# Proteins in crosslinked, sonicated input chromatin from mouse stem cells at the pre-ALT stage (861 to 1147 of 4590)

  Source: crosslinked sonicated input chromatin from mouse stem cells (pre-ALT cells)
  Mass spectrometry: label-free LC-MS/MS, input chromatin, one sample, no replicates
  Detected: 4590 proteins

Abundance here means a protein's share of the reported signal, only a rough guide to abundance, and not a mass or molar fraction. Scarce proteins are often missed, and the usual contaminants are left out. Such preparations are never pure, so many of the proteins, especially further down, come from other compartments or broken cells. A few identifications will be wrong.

| gene name | share (ppm) | known location |
| --- | --- | --- |
| Pop1 | 150 |  |
| Rrp1b | 150 | nucleus and nucleolus |
| Gatad2a | 150 | nucleus and chromosome |
| Dynll1 | 150 | cytoplasm and cytoskeleton |
| Ppp4r3a | 150 | cytoplasm and cytoskeleton |
| Cops3 | 150 | cytoplasm and nucleus |
| Nherf1 | 150 | cytoplasm and apical cell membrane |
| Glg1 | 150 | cell membrane and Golgi |
| Eif6 | 150 | cytoplasm and nucleus |
| Sdhb | 150 | mitochondrion |
| Sntb2 | 150 | membrane and cytoplasmic vesicle |
| Luc7l3 | 150 | nucleus |
| Lig3 | 150 | nucleus |
| Mvp | 150 | cytoplasm and nucleus |
| Pald1 | 150 | cytoplasm and cytosol |
| Sec23b | 150 | cytoplasmic vesicle and copii-coated vesicle membrane |
| Psme4 | 150 | cytoplasm and cytosol |
| Pdap1 | 150 |  |
| Pds5b | 150 | nucleus |
| Wdr36 | 150 |  |
| Rhoa | 150 | cell membrane and cytoplasm |
| Naa10 | 140 | cytoplasm and nucleus |
| Ctnnb1 | 140 | cytoplasm and nucleus |
| Krt7 | 140 |  |
| Dnm2 | 140 | cytoplasm and cytoskeleton |
| Myg1 | 140 | nucleus and nucleoplasm |
| Ube2m | 140 |  |
| Fkbp5 | 140 | cytoplasm and nucleus |
| Ctnnd1 | 140 | cell junction and adherens junction |
| Mtrex | 140 | nucleus and nucleoplasm |
| Ube2n | 140 | nucleus and cytoplasm |
| Pum1 | 140 | cytoplasm and p-body |
| Cpsf1 | 140 | nucleus and nucleoplasm |
| Abcf2 | 140 |  |
| Calu | 140 | endoplasmic reticulum and Golgi |
| Map2k1 | 140 | cytoplasm and cytoskeleton |
| Polr1a | 140 | nucleus and nucleolus |
| Slc2a3 | 140 | cell membrane and perikaryon |
| Cebpz | 140 | nucleus |
| Nup214 | 140 | nucleus and nuclear pore complex |
| Zc3h18 | 140 | nucleus |
| Rbm26 | 140 |  |
| Pou5f1 | 140 | cytoplasm and nucleus |
| Rfc2 | 140 | nucleus |
| Las1l | 140 | nucleus and nucleolus |
| Cdc73 | 140 | nucleus |
| Rbm17 | 140 | nucleus |
| Ppp2ca/Ppp2cb | 140 | cytoplasm and nucleus |
| Epha2 | 140 | cell membrane and cell projection |
| Rap1b | 140 | cell membrane and cytoplasm |
| Nip7 | 140 | nucleus and nucleolus |
| Fn1 | 140 | secreted and extracellular space |
| Gpd2 | 130 | mitochondrion |
| Clta | 130 | cytoplasmic vesicle membrane and membrane |
| Tagln | 130 | cytoplasm |
| Cat | 130 | peroxisome |
| Rbm8a | 130 | nucleus and cytoplasm |
| Eps15l1 | 130 | cell membrane and nucleus |
| Ubap2 | 130 | nucleus and chromosome |
| Nop16 | 130 | nucleus and nucleolus |
| Dnajc9 | 130 | nucleus and cytoplasm |
| Nup85 | 130 | nucleus and nuclear pore complex |
| Sar1b/Sar1a | 130 | endoplasmic reticulum and Golgi |
| Ppp1r12a | 130 | cytoplasm and cytoskeleton |
| Usp10 | 130 | cytoplasm and nucleus |
| Csnk2a2 | 130 | nucleus and cytoplasm |
| Tsr1 | 130 | nucleus and nucleolus |
| Cpsf6 | 130 | nucleus and nucleoplasm |
| Map1s | 130 | nucleus and cytoplasm |
| Pcyt2 | 130 |  |
| Dcakd | 130 |  |
| Kif2a | 130 | cytoplasm and cytoskeleton |
| Prune1 | 130 | cytoplasm and nucleus |
| Pitrm1 | 130 | mitochondrion |
| Gps1 | 130 | cytoplasm and nucleus |
| Uchl1 | 130 | cytoplasm and endoplasmic reticulum |
| Dhfr | 130 | mitochondrion and cytoplasm |
| Brd4 | 130 | nucleus and chromosome |
| Ubxn7 | 130 | nucleus |
| Idh1 | 130 | cytoplasm and cytosol |
| Cyfip1 | 130 | cytoplasm and perinuclear region |
| Dlat | 130 | mitochondrion |
| Cul5 | 130 | nucleus |
| Lman2 | 130 | Golgi |
| Ppwd1 | 130 | nucleus |
| Nxf1 | 130 | nucleus and nucleoplasm |
| Pfdn1 | 130 |  |
| G6pdx | 130 | cytoplasm and cytosol |
| Dync1li1 | 130 | cytoplasm and chromosome |
| Smu1 | 130 | cytoplasm and nucleus |
| Ap2a2 | 130 | cell membrane and membrane |
| Edf1 | 130 | cytoplasm and nucleus |
| Ptpn23 | 130 | nucleus and cytoplasm |
| Lypla1 | 130 | cytoplasm and cell membrane |
| Rpl36a | 130 | cytoplasm |
| Cstf2 | 130 | nucleus |
| Lonp1 | 130 | mitochondrion |
| Utp6 | 130 | nucleus and nucleolus |
| Igf2bp3 | 130 | nucleus and cytoplasm |
| Uhrf1 | 130 | nucleus |
| Pafah1b1 | 130 | cytoplasm and cytoskeleton |
| Slc2a1 | 130 | cell membrane and photoreceptor inner segment |
| Vps25 | 130 | cytoplasm and endosome membrane |
| Rnmt | 130 | nucleus |
| Grb2 | 130 | nucleus and cytoplasm |
| Hmmr | 130 | cell surface and cytoplasm |
| Nap1l4 | 130 | nucleus and cytoplasm |
| Rnf213 | 130 | cytoplasm and cytosol |
| Lsm8 | 130 | nucleus |
| Lgals1 | 130 | secreted and extracellular space |
| Vdac3 | 130 | mitochondrion and membrane |
| Bub1b | 120 | cytoplasm and nucleus |
| Eif4a2 | 120 |  |
| Uso1 | 120 | cytoplasm and cytosol |
| Csrp1 | 120 | nucleus |
| Tnpo1 | 120 | cytoplasm and nucleus |
| Vapa | 120 | endoplasmic reticulum and cell membrane |
| Pds5a | 120 | nucleus |
| Sf3a3 | 120 | nucleus |
| Hmox1 | 120 | endoplasmic reticulum |
| Afg2a | 120 | cytoplasm and mitochondrion |
| Snrpc | 120 | nucleus |
| Dnajc13 | 120 |  |
| Naa25 | 120 | cytoplasm |
| Utp18 | 120 | nucleus and nucleolus |
| Hadhb | 120 | mitochondrion and endoplasmic reticulum |
| Apoe | 120 | secreted and extracellular space |
| Gfpt2 | 120 |  |
| H2ac20/Hist2h2aa1 | 120 | nucleus and chromosome |
| Tbrg4 | 120 | mitochondrion |
| Epb41l2 | 120 | cytoplasm and cytoskeleton |
| Nup50 | 120 | nucleus and nuclear pore complex |
| Dnajc11 | 120 | mitochondrion |
| Dst | 120 | cytoplasm and cytoskeleton |
| Atp5mf | 120 | mitochondrion |
| Cul3 | 120 | nucleus and Golgi |
| Uchl3/Uchl4 | 120 | cytoplasm |
| Oat | 120 | mitochondrion |
| Tbcb | 120 | cytoplasm and cytoskeleton |
| Larp1 | 120 | cytoplasm and cytoplasmic granule |
| Hprt1 | 120 | cytoplasm |
| Map1b | 120 | cytoplasm and cytoskeleton |
| Cdc42 | 120 | cell membrane and midbody |
| Eif3j1/Eif3j2 | 120 | cytoplasm |
| Dlst | 120 | mitochondrion and nucleus |
| Dhx30 | 120 | cytoplasm and mitochondrion |
| Rnf2 | 120 | nucleus and cytoplasm |
| Skt | 120 | cytoplasm and cytoskeleton |
| Atp6v1c1 | 120 | cytoplasmic vesicle and secretory vesicle |
| Glo1 | 120 |  |
| Bcam | 120 | cell membrane |
| Cep85 | 120 | cytoplasm and cytoskeleton |
| Psmd4 | 120 |  |
| Jarid2 | 120 | nucleus |
| Dnttip2 | 120 | nucleus and nucleolus |
| Ddx20 | 120 | cytoplasm and nucleus |
| Ap2a1 | 110 | cell membrane and membrane |
| Dctn1 | 110 | cytoplasm and cytoskeleton |
| Thumpd1 | 110 |  |
| Polr1c | 110 | nucleus and cytoplasm |
| Lima1 | 110 | cytoplasm and cell junction |
| Acot9/Acot10 | 110 | mitochondrion |
| Cpne1 | 110 | nucleus and cytoplasm |
| Dld | 110 | mitochondrion and nucleus |
| Rrs1 | 110 | nucleus and nucleolus |
| Nop14 | 110 | nucleus and nucleolus |
| Nup188 | 110 | nucleus and nuclear pore complex |
| Lsm4 | 110 | nucleus |
| Pitpnb | 110 | Golgi and endoplasmic reticulum |
| Srpk1 | 110 | cytoplasm and nucleus |
| Gstp1 | 110 | cytoplasm and mitochondrion |
| Ppp5c | 110 | nucleus and cytoplasm |
| Ndufa4 | 110 | mitochondrion |
| Exosc6 | 110 | cytoplasm and nucleus |
| Lactb2 | 110 | mitochondrion |
| Ipo9 | 110 | cytoplasm and nucleus |
| Wdr77 | 110 | nucleus and cytoplasm |
| Prkcsh | 110 | endoplasmic reticulum |
| Ndufs2 | 110 | mitochondrion |
| Nup62 | 110 | nucleus and nuclear pore complex |
| Ckap2 | 110 | cytoplasm and cytoskeleton |
| Eif4e | 110 | cytoplasm and p-body |
| Chchd3 | 110 | mitochondrion and cytoplasm |
| Gsr | 110 | mitochondrion and cytoplasm |
| Kif2c | 110 | cytoplasm and cytoskeleton |
| Psme2 | 110 |  |
| Nt5dc2 | 110 |  |
| Dock8 | 110 | cytoplasm and cell membrane |
| Aldh18a1 | 110 | mitochondrion |
| Tpt1 | 110 | cytoplasm |
| Raver1 | 110 | nucleus and cytoplasm |
| Rbm3 | 110 | nucleus and cytoplasm |
| Iars2 | 110 | mitochondrion |
| Lman1 | 110 | endoplasmic reticulum and Golgi |
| Col18a1 | 110 | secreted and extracellular space |
| Eed | 110 | nucleus and chromosome |
| Ola1 | 110 | cytoplasm and nucleus |
| Gpx4 | 110 | mitochondrion and cytoplasm |
| Nudcd2 | 110 | chromosome and centromere |
| H2bu2/H2bc26 | 110 | nucleus and chromosome |
| Poldip3 | 110 | nucleus and cytoplasm |
| Qki | 110 | cytoplasm and nucleus |
| Crnkl1 | 110 | nucleus |
| Ints1 | 110 | nucleus |
| Ogdhl | 110 |  |
| Itgb1 | 110 | cell membrane and cell projection |
| Ctps1 | 110 | cytoplasm and cytosol |
| Lsm6 | 110 | cytoplasm and nucleus |
| Hyou1 | 110 | endoplasmic reticulum |
| Ykt6 | 100 | cytoplasm and cytosol |
| Ncbp1 | 100 | nucleus and cytoplasm |
| Erlin2 | 100 | endoplasmic reticulum |
| Ppm1a | 100 | nucleus and cytoplasm |
| Xab2 | 100 | nucleus |
| Fbxo22 | 100 | cytoplasm and myofibril |
| Hmgcs1 | 100 | cytoplasm |
| Jpt2 | 100 | cytoplasm and nucleus |
| Crocc | 100 | cytoplasm and cytoskeleton |
| Cpsf2 | 100 | nucleus |
| Cops7a | 100 | cytoplasm and nucleus |
| Zfr | 100 | nucleus and cytoplasm |
| Xpo5 | 100 | nucleus and cytoplasm |
| Suz12 | 100 | nucleus and chromosome |
| Stat3 | 100 | cytoplasm and nucleus |
| Smyd5 | 100 | cytoplasm |
| Ppp2r1b | 100 |  |
| Akr1a1 | 100 | cytoplasm and cytosol |
| Ube2k | 100 | cytoplasm |
| Sbds | 100 | cytoplasm and nucleus |
| Eci1 | 100 | mitochondrion |
| Cdc23 | 100 |  |
| Wdhd1 | 100 | nucleus and nucleoplasm |
| Agfg1 | 100 | nucleus and cytoplasmic vesicle |
| Pgam5 | 100 | mitochondrion |
| Bpnt1 | 100 |  |
| Tbc1d15 | 100 | cytoplasm |
| Cdc37 | 100 | cytoplasm |
| Ddx19a | 100 | cytoplasm and nucleus |
| Elp2 | 100 | cytoplasm and nucleus |
| Faf1 | 100 | nucleus |
| Birc6 | 100 | Golgi and endosome |
| Dnm1l | 100 | cytoplasm and cytosol |
| Akap1 | 100 | mitochondrion and endoplasmic reticulum |
| Emd | 99 | nucleus |
| Eif2b3 | 99 |  |
| Utp15 | 98 | nucleus and nucleolus |
| Rpl36 | 98 | cytoplasm and cytosol |
| Kank2 | 98 | cytoplasm and mitochondrion |
| Nle1 | 98 | nucleus and nucleolus |
| Hmga1 | 98 | nucleus and chromosome |
| RTRAF | 97 | nucleus and cytoplasm |
| Tpx2 | 97 | nucleus and cytoplasm |
| Kdm1a | 97 | nucleus and chromosome |
| Smpd4 | 97 | endoplasmic reticulum and Golgi |
| Aifm1 | 97 | mitochondrion and cytoplasm |
| Gtse1 | 96 | cytoplasm and cytoskeleton |
| Snap23 | 96 | cell membrane and synapse |
| Nrdc | 96 | mitochondrion and cell projection |
| Ube2l3 | 96 | nucleus and cytoplasm |
| Wdr43 | 96 | nucleus and nucleolus |
| Polr1b | 95 | nucleus and nucleolus |
| Armc6 | 95 |  |
| Rfc5 | 95 | nucleus |
| Cnot9 | 95 | nucleus and cytoplasm |
| Cth | 95 | cytoplasm |
| Hnrnpul2 | 95 | nucleus |
| Nub1 | 94 | nucleus |
| Ubac2 | 94 | endoplasmic reticulum |
| Gtf2f2 | 94 | nucleus |
| Eef1e1 | 94 | cytoplasm and nucleus |
| Zc3h11a | 94 | nucleus |
| Ppp1cb | 94 | cytoplasm and nucleus |
| Cndp2 | 94 | cytoplasm |
| Stk24 | 94 | cytoplasm and nucleus |
| Ythdf2 | 94 | cytoplasm and cytosol |
| Nampt | 94 | nucleus and cytoplasm |
| Bysl | 93 | cytoplasm and nucleus |
| Bms1 | 93 |  |
| Znf638 | 93 | nucleus |
| Ctsd | 93 | lysosome and melanosome |
| Vasp | 93 | cytoplasm and cytoskeleton |
| Snrpb/Snrpn | 93 | cytoplasm and cytosol |
| Gapvd1 | 93 | membrane and endosome |
| Kntc1 | 93 | cytoplasm and nucleus |
| Carm1 | 93 | nucleus and cytoplasm |
| Suclg2 | 93 | mitochondrion |
| Nudt5 | 93 | nucleus |